== Mus musculus Trdn, Triadin ==

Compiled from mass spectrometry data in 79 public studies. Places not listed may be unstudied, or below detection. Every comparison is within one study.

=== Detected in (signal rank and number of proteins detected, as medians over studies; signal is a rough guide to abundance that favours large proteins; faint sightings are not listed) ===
* extensor digitorum longus muscle [#96 of 3400 (2 studies, 36 to 160)]
* flexor digitorum brevis muscle [#68 of 1700 (1 study)]
* muscle [#120 of 3500 (3 studies, 74 to 140)]
* triceps brachii muscle [#170 of 2000 (1 study)]
* skeletal muscle [#240 of 3200 (16 studies, middle half 130 to 450)]
* diaphragm [#350 of 6100 (1 study)]
* quadriceps muscle [#270 of 3100 (3 studies, 95 to 440)]
* soleus muscle [#410 of 4500 (6 studies, 130 to 1400)]
* muscle-tendon junction [#410 of 3400 (1 study)]
* gastrocnemius muscle [#410 of 3100 (6 studies, 160 to 860)]
* tibialis anterior muscle [#340 of 1900 (4 studies, 270 to 820)]
* skeletal muscle fibers [#380 of 1700 (2 studies, 220 to 540)]
* plantaris muscle [#190 of 300 (1 study)]
* left ventricle [#870 of 4900 (3 studies, 860 to 1900)]
* heart left ventricle [#910 of 4600 (4 studies, 440 to 1900)]
* cardiomyocytes [#1200 of 5800 (2 studies, 1100 to 1300)]
* tendon [#1000 of 3600 (1 study)]
* heart [#1200 of 4300 (22 studies, middle half 780 to 1700)]
* right ventricle [#1300 of 5000 (2 studies, 740 to 1900)]
* rectus femoris muscle [#1100 of 2700 (1 study)]
* lung neutrophils [#1700 of 4200 (1 study)]
* left atrium [#2600 of 5500 (1 study)]
* brown adipose tissue [#2700 of 6000 (3 studies, 1800 to 3200)]
* muscle stem cells [#2800 of 5900 (2 studies, 1900 to 3700)]
* right atrium [#2800 of 5500 (1 study)]

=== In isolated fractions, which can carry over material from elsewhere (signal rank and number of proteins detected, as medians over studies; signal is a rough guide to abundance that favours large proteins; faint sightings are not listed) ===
* skeletal muscle, integral membranes [#55 of 1100 (1 study)]
* gastrocnemius muscle, soluble fraction [#460 of 4300 (1 study)]
* skeletal muscle, mitochondria [#240 of 1000 (1 study)]
* heart left ventricle, soluble fraction [#570 of 5500 (1 study)]
* skeletal muscle, insoluble fraction [#330 of 1800 (1 study)]
* brown adipose tissue, mitochondria [#550 of 4300 (1 study)]
* heart, mitochondria [#840 of 3000 (1 study)]

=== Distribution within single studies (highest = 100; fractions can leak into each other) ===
* left ventricle 100, right ventricle 92, left atrium 52, right atrium 42
* skeletal muscle 100, muscle-tendon junction 89, tendon 27
* skeletal muscle 100, heart 32

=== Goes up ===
* Trdn-as knockout vs wild type, in whole ventricular lysates of mouse hearts: 5.2-fold (n=3)
* Trdn-as knockout vs wild type, in membrane fraction of mouse hearts: 7.6-fold (n=3)
* cligosiban vs vehicle gel, both with imiquimod, in back skin of adult mice: 1.6-fold (n=6)
* anti-IL-17RA antibody vs vehicle gel, both with imiquimod, in back skin of adult mice: 1.6-fold (n=6)

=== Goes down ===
* COX10 knockout vs wild type, in gastrocnemius muscle of adult male mice: 2.4-fold (n=3)
* heterozygous Chchd10 mutant knock-in vs wild type, in heart tissue of mice: 2.2-fold (n=4)
* cardiac-specific Cox10 knockout vs wild type, in heart of young mice: 2-fold (n=5)
* AAV wild-type Rbm20 vs PBS, in wild-type mice, in hearts of mice: 1.7-fold (n=4)
* Rbm20-R636Q homozygous (DCM) vs wild type, both given PBS, in hearts of mice: 1.7-fold (n=4)
* Rbm20 P635L knock-in vs wild type, in NP-40 soluble fraction of left ventricles of 14-17 week old mice: 1.6-fold (n=6)
* Rbm20 R636Q knock-in vs wild type, in NP-40 soluble fraction of left ventricles of 14-17 week old mice: 1.7-fold (n=6)
* imiquimod with vehicle gel vs vehicle gel only, in back skin of adult mice: 1.5-fold (n=6)

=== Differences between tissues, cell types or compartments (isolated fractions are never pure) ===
* left atrium vs left ventricle, in heart tissue of mice: 1.9-fold lower (n=3)
* right atrium vs right ventricle, in heart tissue of mice: 2.3-fold lower (n=3)
* tendon vs central muscle, in soleus muscle of mice, dissected into parts: 3.7-fold lower (n=4)
* tendon vs muscle-tendon junction, in soleus muscle of mice, dissected into parts: 3.4-fold lower (n=4)